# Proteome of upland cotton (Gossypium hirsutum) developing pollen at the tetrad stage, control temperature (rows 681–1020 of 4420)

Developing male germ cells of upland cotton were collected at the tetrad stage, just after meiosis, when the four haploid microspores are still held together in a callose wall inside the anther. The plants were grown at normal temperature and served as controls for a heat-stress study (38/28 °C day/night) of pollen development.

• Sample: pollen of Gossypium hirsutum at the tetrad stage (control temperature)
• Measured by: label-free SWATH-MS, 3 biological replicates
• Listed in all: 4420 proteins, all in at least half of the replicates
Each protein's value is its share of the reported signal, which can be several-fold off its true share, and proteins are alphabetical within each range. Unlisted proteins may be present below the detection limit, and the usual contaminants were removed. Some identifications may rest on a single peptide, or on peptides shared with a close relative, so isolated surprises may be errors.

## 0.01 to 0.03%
• A0A1U8HTG2
• A0A1U8HTH2
• A0A1U8HXC8
• A0A1U8I1Z3
• A0A1U8I902
• A0A1U8IAI8
• A0A1U8IPQ9
• A0A1U8IXL8
• A0A1U8J1D0
• A0A1U8JAB0
• A0A1U8JDM2
• A0A1U8JEX8
• A0A1U8JUA1
• A0A1U8KEQ7
• A0A1U8KP81
• A0A1U8KRA6
• A0A1U8LB79
• A0A1U8LK58
• A0A1U8LRP9
• A0A1U8M5T3
• A0A1U8M9H7
• A0A1U8N052
• A0A1U8N526
• A0A1U8NBG8
• A0A1U8NTM9
• A0A1U8NVT6
• A0A1U8P2Q1
• A0A1U8P6Z6
• A0A1U8P8J5
• CAD1 – Cinnamyl alcohol dehydrogenase
• CSD3s – Superoxide dismutase [Cu-Zn]
• D2D330 – Lactoylglutathione lyase
• GRPL2 – UDP-arabinopyranose mutase
• LOC107885929 – THO complex subunit 4A
• LOC107886513 – Glyceraldehyde-3-phosphate dehydrogenase
• LOC107887050 – phosphopyruvate hydratase
• LOC107887098 – ATP synthase subunit gamma, mitochondrial
• LOC107887435 – 14-3-3 protein 6
• LOC107888342 – Plant/F25P12-18 protein
• LOC107888492 – NADPH-dependent aldehyde reductase-like protein, chloroplastic
• LOC107888512 – Aspartate aminotransferase
• LOC107888546 – Probable mitochondrial-processing peptidase subunit beta, mitochondrial
• LOC107888756 – Guanosine deaminase
• LOC107888821 – 40S ribosomal protein S6
• LOC107888858 – Sulfite oxidase
• LOC107889047 – Acetylornithine aminotransferase, mitochondrial
• LOC107889147 – Topless-related protein 1 isoform X2
• LOC107889232 – Protein STRICTOSIDINE SYNTHASE-LIKE 3
• LOC107890513 – peptidylprolyl isomerase
• LOC107890531 – 2,3-dimethylmalate lyase isoform X1
• LOC107890605 – Plastid lipid-associated protein 3, chloroplastic
• LOC107891011 – Glutathione S-transferase
• LOC107891043 – Heat shock cognate 70 kDa protein
• LOC107891263 – CDK5RAP3-like protein isoform X2
• LOC107891513 – Tryptophan--tRNA ligase, cytoplasmic
• LOC107891701 – Heat shock 70 kDa protein 15
• LOC107891860 – protein-synthesizing GTPase
• LOC107892121 – 40S ribosomal protein S17
• LOC107892381 – Probable mitochondrial-processing peptidase subunit beta, mitochondrial isoform X1
• LOC107892631 – 4-hydroxy-4-methyl-2-oxoglutarate aldolase
• LOC107893023 – Paired amphipathic helix protein Sin3-like 2 isoform X1
• LOC107894049 – Succinate--CoA ligase [ADP-forming] subunit alpha, mitochondrial
• LOC107894192 – Dolichyl-diphosphooligosaccharide--protein glycosyltransferase 48 kDa subunit
• LOC107894193 – 4-hydroxy-3-methylbut-2-enyl diphosphate reductase
• LOC107894240 – non-specific serine/threonine protein kinase
• LOC107894289 – Polyadenylate-binding protein
• LOC107894362 – Mitochondrial Rho GTPase
• LOC107895202 – Histone H2A
• LOC107895238 – UTP--glucose-1-phosphate uridylyltransferase
• LOC107895269 – Proton pump-interactor 1
• LOC107895299 – Universal stress protein PHOS32
• LOC107896872 – Protein SUPPRESSOR OF GENE SILENCING 3
• LOC107897037 – Histidinol dehydrogenase, chloroplastic
• LOC107897060 – Bis(5'-adenosyl)-triphosphatase
• LOC107897176 – T-complex protein 1 subunit gamma
• LOC107897219 – Serine-threonine kinase receptor-associated protein
• LOC107897761 – Stem-specific protein TSJT1
• LOC107897777 – Glutathione S-transferase DHAR2
• LOC107898014 – Glutamyl-tRNA(Gln) amidotransferase subunit A isoform X3
• LOC107898491 – Succinate dehydrogenase [ubiquinone] iron-sulfur subunit, mitochondrial
• LOC107898761 – Dolichyl-diphosphooligosaccharide--protein glycosyltransferase 48 kDa subunit
• LOC107899342 – NADPH-dependent aldo-keto reductase, chloroplastic
• LOC107899582 – Importin subunit beta-1-like
• LOC107899636 – 29 kDa ribonucleoprotein A, chloroplastic-like
• LOC107900511 – Aspartate aminotransferase
• LOC107900620 – NADH:ubiquinone reductase (non-electrogenic)
• LOC107901047 – Ubiquinone biosynthesis protein
• LOC107901547 – Esterase YitV
• LOC107901760 – Hypoxanthine phosphoribosyltransferase
• LOC107901816 – Vesicle-fusing ATPase
• LOC107902047 – Calmodulin-7
• LOC107902055 – Survival of motor neuron-related-splicing factor 30
• LOC107903784 – ATP-dependent Clp protease adapter protein CLPS1, chloroplastic
• LOC107903835 – Obg-like ATPase 1
• LOC107903902 – Signal recognition particle subunit SRP72
• LOC107904952 – 7-methyl-GTP pyrophosphatase isoform X1
• LOC107905363 – Fructose-bisphosphate aldolase
• LOC107906191 – L-ascorbate peroxidase
• LOC107906197 – 60S ribosomal protein L30
• LOC107906261 – RuBisCO large subunit-binding protein subunit alpha
• LOC107906513 – Pyridoxal 5'-phosphate synthase-like subunit PDX1.2
• LOC107906638 – Large ribosomal subunit protein bL9c
• LOC107906729 – Beta-galactosidase
• LOC107906839 – Stromal cell-derived factor 2-like protein
• LOC107907044 – 3-oxoacyl-[acyl-carrier-protein] reductase FabG
• LOC107908662 – Glycine-rich protein 2
• LOC107908705 – monodehydroascorbate reductase (NADH)
• LOC107908706 – 60S acidic ribosomal protein P2A
• LOC107908840 – Large ribosomal subunit protein uL1c
• LOC107908940 – GTP cyclohydrolase II
• LOC107909095 – 26S proteasome non-ATPase regulatory subunit 12 homolog A
• LOC107909129 – Single-stranded DNA-binding protein WHY2, mitochondrial
• LOC107909453 – Ribosome-binding factor PSRP1, chloroplastic
• LOC107910005 – Long-chain-fatty-acid--CoA ligase
• LOC107910071 – Mitochondrial pyruvate carrier
• LOC107910136 – UDP-glucose 6-dehydrogenase
• LOC107910188 – 7-methyl-GTP pyrophosphatase isoform X3
• LOC107910342 – Serine hydroxymethyltransferase
• LOC107910462 – 60S ribosomal protein L3
• LOC107910889 – Histone deacetylase complex subunit SAP18
• LOC107910953 – protein disulfide-isomerase
• LOC107911232 – Lamin-like protein
• LOC107911628 – Ras-related protein Rab11A
• LOC107912059 – Calnexin homolog isoform X1
• LOC107912624 – protein disulfide-isomerase
• LOC107912909 – 2-hydroxyacyl-CoA lyase
• LOC107913284 – Mitochondrial outer membrane protein porin 2
• LOC107913327 – Protein TRI1
• LOC107913361 – COMPASS-like H3K4 histone methylase component WDR5A
• LOC107913502 – aspartate-semialdehyde dehydrogenase
• LOC107913586 – 26S proteasome regulatory subunit 4 homolog B
• LOC107913684 – Bifunctional aspartate aminotransferase and glutamate/aspartate-prephenate aminotransferase
• LOC107913702 – Protein DEFECTIVE IN EXINE FORMATION 1
• LOC107913812 – ATP phosphoribosyltransferase
• LOC107914251 – Monothiol glutaredoxin-S15, mitochondrial
• LOC107914359 – Protein CURVATURE THYLAKOID 1D, chloroplastic
• LOC107914378 – alanine--glyoxylate transaminase
• LOC107914878 – NADH dehydrogenase [ubiquinone] 1 alpha subcomplex subunit 13
• LOC107915088 – Major pollen allergen Bet v 1-E
• LOC107915439 – coproporphyrinogen oxidase
• LOC107916059 – Serine/threonine-protein kinase BLUS1
• LOC107916112 – procollagen-proline 4-dioxygenase
• LOC107916399 – Mitochondrial import inner membrane translocase subunit TIM23-2
• LOC107917754 – Carbamoyl phosphate synthase arginine-specific large chain, chloroplastic
• LOC107917778 – 60S ribosomal protein L36
• LOC107917830 – rRNA 2'-O-methyltransferase fibrillarin 1
• LOC107917939 – Beta-hexosaminidase
• LOC107918099 – anthranilate synthase
• LOC107918283 – Uncharacterized protein LOC107918283
• LOC107920152 – TOM1-like protein 1
• LOC107920365 – 5'-deoxynucleotidase
• LOC107920705 – Protein ASPARTIC PROTEASE IN GUARD CELL 1
• LOC107920787 – ATP-dependent Clp protease proteolytic subunit
• LOC107921070 – Ribosome-recycling factor, chloroplastic
• LOC107922018 – serine--tRNA ligase
• LOC107922102 – Short-chain dehydrogenase reductase ATA1
• LOC107922467 – L-ascorbate peroxidase
• LOC107922579 – THO complex subunit 4D
• LOC107922865 – Alpha-soluble NSF attachment protein 2
• LOC107922925 – 60S ribosomal protein L8-3
• LOC107923382 – Pyruvate dehydrogenase E1 component subunit alpha
• LOC107923615 – 15.7 kDa heat shock protein, peroxisomal
• LOC107923676 – Thioredoxin reductase
• LOC107924006 – Heat shock 70 kDa protein 17
• LOC107924065 – DUF538 domain-containing protein
• LOC107924113 – Nuclear transport factor 2
• LOC107924124 – Elongation factor G, chloroplastic
• LOC107924125 – DnaJ protein ERDJ3B
• LOC107924335 – Imidazole glycerol phosphate synthase hisHF
• LOC107924447 – AT-hook motif nuclear-localized protein
• LOC107924547 – DeSI-like protein At4g17486
• LOC107924606 – Glyceraldehyde-3-phosphate dehydrogenase
• LOC107924626 – Binding partner of ACD11 1
• LOC107924743 – Monothiol glutaredoxin-S10
• LOC107925008 – Probable cinnamyl alcohol dehydrogenase 9 isoform X2
• LOC107925079 – NADPH-dependent pterin aldehyde reductase
• LOC107925141 – Apoptosis inhibitor 5-like protein API5
• LOC107925160 – Polyadenylate-binding protein RBP45 isoform X1
• LOC107925548 – 60S acidic ribosomal protein P2A
• LOC107925690 – Secoisolariciresinol dehydrogenase isoform X1
• LOC107925874 – Eukaryotic translation initiation factor 3 subunit E
• LOC107926100 – 2-methylene-furan-3-one reductase
• LOC107926297 – Non-haem dioxygenase N-terminal domain-containing protein
• LOC107926488 – RNA helicase
• LOC107926703 – ribulose-phosphate 3-epimerase
• LOC107926815 – Flowering locus K homology domain isoform X1
• LOC107927003 – UDP-glucose 4-epimerase
• LOC107927140 – Heat shock protein 90-1
• LOC107927254 – RNA helicase
• LOC107927259 – Eukaryotic translation initiation factor 3 subunit A
• LOC107927299 – ATP citrate synthase
• LOC107927608 – Copper transport protein ATX1
• LOC107927777 – Uncharacterized protein At2g34160
• LOC107927792 – Endo-1,31,4-beta-D-glucanase isoform X1
• LOC107927999 – SH3 domain-containing protein 2 isoform X2
• LOC107928000 – Glycine-rich RNA-binding protein GRP2A
• LOC107928094 – UDP-glucose 4,6-dehydratase
• LOC107928399 – 2,4-dienoyl-CoA reductase [(3E)-enoyl-CoA-producing]
• LOC107928405 – SKP1-like protein
• LOC107928530 – Pyruvate kinase
• LOC107928970 – glutamate--tRNA ligase
• LOC107929173 – Acyl carrier protein
• LOC107929374 – RGG repeats nuclear RNA binding protein A
• LOC107930062 – Anthocyanidin synthase
• LOC107930242 – Protein ASPARTIC PROTEASE IN GUARD CELL 1
• LOC107930395 – MO25-like protein At5g47540
• LOC107931504 – Dihydrolipoamide acetyltransferase component of pyruvate dehydrogenase complex
• LOC107931601 – hydroxyacylglutathione hydrolase
• LOC107931704 – Multiple organellar RNA editing factor 1, mitochondrial
• LOC107931933 – 60S acidic ribosomal protein P2A
• LOC107932086 – 3-hydroxyisobutyryl-CoA hydrolase
• LOC107932387 – Dihydrolipoamide acetyltransferase component of pyruvate dehydrogenase complex
• LOC107932490 – Histone H2A
• LOC107932513 – 60S acidic ribosomal protein P2B
• LOC107932862 – oligopeptidase A
• LOC107933037 – Uncharacterized protein YwkD
• LOC107933295 – Biotin carboxyl carrier protein of acetyl-CoA carboxylase 2, chloroplastic isoform X1
• LOC107933382 – Anthranilate phosphoribosyltransferase
• LOC107933427 – Ubiquitin thioesterase OTU
• LOC107933510 – LOW QUALITY PROTEIN: polyadenylate-binding protein-interacting protein 12
• LOC107933917 – UDP-glucose 4,6-dehydratase
• LOC107934172 – Deaminated glutathione amidase, chloroplastic/cytosolic
• LOC107934288 – Eukaryotic translation initiation factor 3 subunit D
• LOC107934307 – K(+) efflux antiporter 2, chloroplastic
• LOC107934416 – Actin-like
• LOC107934847 – RNA helicase
• LOC107935464 – 60S ribosomal protein L35a-1
• LOC107935704 – DNA sliding clamp PCNA
• LOC107935907 – GBF-interacting protein 1-like
• LOC107936148 – Prefoldin subunit 3
• LOC107936572 – Gamma carbonic anhydrase 1, mitochondrial
• LOC107936782 – Replication protein A 14 kDa subunit B
• LOC107937302 – 5-methyltetrahydropteroyltriglutamate--homocysteine S-methyltransferase
• LOC107937568 – CCT-beta
• LOC107937574 – Plastocyanin
• LOC107937910 – Selenoprotein H
• LOC107937933 – Transcription initiation factor TFIID subunit 10
• LOC107938200 – UDP-glucuronate decarboxylase
• LOC107938267 – NADH dehydrogenase [ubiquinone] flavoprotein 1, mitochondrial
• LOC107938599 – Cytochrome b-c1 complex subunit 7
• LOC107939005 – Protein disulfide-isomerase
• LOC107939466 – Nuclear cap-binding protein subunit 1
• LOC107939699 – Ubiquitin carboxyl-terminal hydrolase
• LOC107939768 – Acetylornithine deacetylase
• LOC107939903 – Ubiquitin carboxyl-terminal hydrolase
• LOC107940215 – Tryptophan synthase alpha chain isoform X2
• LOC107940253 – TOM1-like protein 1
• LOC107941030 – DUF7894 domain-containing protein
• LOC107941273 – Ribosomal protein
• LOC107941914 – glucan endo-1,3-beta-D-glucosidase
• LOC107942500 – Ubiquitin-like protein 5
• LOC107942751 – U6 snRNA-associated Sm-like protein LSm8
• LOC107943176 – Protein argonaute 4-like
• LOC107943319 – Glucose-6-phosphate isomerase
• LOC107945041 – Translocase of chloroplast 120, chloroplastic
• LOC107945095 – RNA-binding protein Y14
• LOC107945141 – DNA-directed RNA polymerases II, IV and V subunit 3
• LOC107945161 – Phospholipase A-2-activating protein
• LOC107945243 – Epidermal growth factor receptor substrate 15
• LOC107945257 – threonine--tRNA ligase
• LOC107945507 – RNA helicase
• LOC107945917 – Protein SLOW GREEN 1, chloroplastic
• LOC107946067 – U1 small nuclear ribonucleoprotein A-like
• LOC107946107 – ATP-dependent Clp protease proteolytic subunit
• LOC107946174 – ADP/ATP translocase
• LOC107946286 – HMG-Y-related protein A
• LOC107946517 – Glycine-rich RNA-binding protein RZ1A
• LOC107946561 – beta-aspartyl-peptidase
• LOC107947034 – LOW QUALITY PROTEIN: nuclear pore complex protein NUP98A
• LOC107947461 – Fasciclin-like arabinogalactan protein 21
• LOC107947792 – 40S ribosomal protein S10-1
• LOC107948560 – thioredoxin-dependent peroxiredoxin
• LOC107948607 – cAMP-regulated phosphoprotein 19-related protein
• LOC107948887 – Hsp70 nucleotide exchange factor fes1
• LOC107949222 – Ankyrin repeat domain-containing protein 2A
• LOC107949806 – Small ribosomal subunit protein uS5
• LOC107949818 – Geranylgeranyl diphosphate reductase, chloroplastic
• LOC107950233 – Universal stress protein PHOS32
• LOC107950306 – Differentially expressed in FDCP 6 homolog isoform X1
• LOC107950320 – Autophagy-related protein 23
• LOC107950381 – 6-phosphogluconate dehydrogenase, decarboxylating
• LOC107950546 – THO complex subunit 7A
• LOC107951184 – Plant UBX domain-containing protein 10
• LOC107951282 – Uncharacterized protein isoform X1
• LOC107951353 – phosphoglycerate mutase (2,3-diphosphoglycerate-independent)
• LOC107951587 – Small ribosomal subunit protein bS1c
• LOC107951589 – Dihydrolipoyl dehydrogenase
• LOC107951829 – Protein SGT1 homolog
• LOC107952077 – Long-chain-fatty-acid--CoA ligase
• LOC107952120 – RNA-binding protein Luc7-like 1 isoform X1
• LOC107953125 – 5-methyltetrahydropteroyltriglutamate--homocysteine S-methyltransferase
• LOC107953238 – 60S ribosomal protein L7-4
• LOC107953645 – Single-stranded DNA-binding protein
• LOC107953693 – Thylakoid lumenal 16.5 kDa protein, chloroplastic
• LOC107953821 – Pyrroline-5-carboxylate reductase
• LOC107953900 – 17.1 kDa class II heat shock protein
• LOC107954073 – THO complex subunit 4A
• LOC107954103 – Protein TOC75-3, chloroplastic
• LOC107954629 – Succinate--CoA ligase [ADP-forming] subunit beta, mitochondrial
• LOC107955141 – Uncharacterized protein At2g39795, mitochondrial
• LOC107955470 – Protein OSB2, chloroplastic
• LOC107955772 – Serine/threonine-protein phosphatase 4 regulatory subunit 2 isoform X1
• LOC107957407 – Carboxypeptidase
• LOC107957994 – Probable proteasome inhibitor
• LOC107958005 – ATP-dependent zinc metalloprotease FTSH 10, mitochondrial isoform X1
• LOC107958058 – DnaJ homolog subfamily B member 13
• LOC107958106 – 26S proteasome non-ATPase regulatory subunit 14 homolog
• LOC107958236 – sulfate adenylyltransferase
• LOC107958543 – Ran-binding protein 1 homolog a
• LOC107958770 – threonine synthase
• LOC107958777 – 40S ribosomal protein S3-2-like
• LOC107958825 – Eukaryotic translation initiation factor 3 subunit K
• LOC107959339 – Macro domain-containing protein VPA0103
• LOC107959378 – 60S acidic ribosomal protein P2-1
• LOC107959510 – Dual specificity protein phosphatase 4
• LOC107959519 – Uncharacterized protein
• LOC107959722 – ribose-phosphate diphosphokinase
• LOC107959878 – 2-oxoglutarate dehydrogenase, mitochondrial
• LOC107959926 – glutamine--tRNA ligase
• LOC107959976 – UBX domain-containing protein
• LOC107960051 – anthranilate synthase
• LOC107960094 – anthranilate synthase
• LOC107960247 – Eukaryotic translation initiation factor 4E-1
• LOC107960344 – Malic enzyme
• LOC107961684 – Chaperone protein ClpB4, mitochondrial isoform X1
• LOC107961973 – Tryptophan synthase
• LOC107962028 – peptidylprolyl isomerase
• LOC107962152 – Uncharacterized protein LOC107962152
• LOC107962433 – phosphoglycerate mutase (2,3-diphosphoglycerate-dependent)
• LOC107962876 – Glycine cleavage system P protein
• LOC107962991 – glycerol kinase
• LOC107963675 – Serine-rich adhesin for platelets
• LOC107963722 – NADH-ubiquinone oxidoreductase 20.9 kDa subunit
• LOC107963874 – 60S ribosomal protein L12-3
• LOC107963915 – Lactoylglutathione lyase
• LOC107963928 – Glutelin type-A 1
• LOC121218583 – Heat shock 70 kDa protein 4
• Q6DXU0 – Putative GTP-binding protein
• rpl14 – Large ribosomal subunit protein uL14c
• TCTP1 – Translationally controlled tumor protein